## acs-5 – Fatty Acid CoA Synthetase family in Caenorhabditis elegans

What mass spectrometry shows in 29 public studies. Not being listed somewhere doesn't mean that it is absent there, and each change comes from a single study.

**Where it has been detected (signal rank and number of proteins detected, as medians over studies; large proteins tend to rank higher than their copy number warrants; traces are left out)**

intestine [no. 160 of 2100 (1 study)]
adult worm [no. 240 of 2100 (1 study)]
young adult [no. 400 of 3000 (4 studies, 250 to 820)]
larva [no. 440 of 3300 (1 study)]
whole animal [no. 620 of 4300 (5 studies, 230 to 1400)]
whole body [no. 700 of 4700 (7 studies, 190 to 1400)]
L4 larva [no. 450 of 1700 (1 study)]
whole organism [no. 790 of 4100 (6 studies, 590 to 1700)]
dauer larva [no. 820 of 3100 (1 study)]

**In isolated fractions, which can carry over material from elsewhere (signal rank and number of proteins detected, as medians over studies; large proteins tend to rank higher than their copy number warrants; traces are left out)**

whole animal, polysomes [no. 300 of 2900 (1 study)]
whole animal, insoluble fraction [no. 490 of 3900 (1 study)]
whole-animal lysate, insoluble fraction [no. 630 of 2700 (1 study)]

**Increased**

whole daf-2(e1370) mutant Caenorhabditis elegans larvae | L3 larvae (exiting dauer) vs dauer larvae | 2.7-fold (n=3)

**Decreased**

single whole adult Caenorhabditis elegans worms | adult day 10 vs adult day 1 | 5.3-fold (n=10)
single whole adult Caenorhabditis elegans worms | adult day 10 vs adult day 5 | 4.1-fold (n=10)
whole L1 larvae of Caenorhabditis elegans (wild type N2) | UV-B (60 mJ/cm2, 6 h) vs mock treatment | 1.9-fold (n=5)
whole L1 larvae of Caenorhabditis elegans lin-52(n771) mutants | UV-B (60 mJ/cm2, 6 h) vs mock treatment | 1.8-fold (n=5)
insoluble protein aggregates from Caenorhabditis elegans | day 6 vs day 0, wild type | 2.8-fold (n=3)
soluble fraction of lysate from non-synchronized hsp-17 deletion Caenorhabditis elegans heated at 37 °C | added Sip1 vs no added chaperone | 1.6-fold (n=4)
whole adult C. elegans worms | day 5 vs day 1 of adulthood, wild type | 1.8-fold (n=4)
whole adult C. elegans worms | day 15 vs day 1 of adulthood, wild type | 3.2-fold (n=4)
whole adult Caenorhabditis elegans worms fed E. coli HT115 | adult day 12 vs adult day 2, both control RNAi | 2.3-fold (n=5)
whole 4-day-old adult Caenorhabditis elegans EG1285 unc-47p::GFP GABAergic reporter worms | 200 µg/mL silica nanoparticles vs water mock control | 1.6-fold (n=6)

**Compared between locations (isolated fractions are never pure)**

Caenorhabditis elegans | gonad vs intestine, single-worm tissue | 160-fold lower (n=6)
Caenorhabditis elegans | gonad vs intestine | quantified only in intestine (n=3)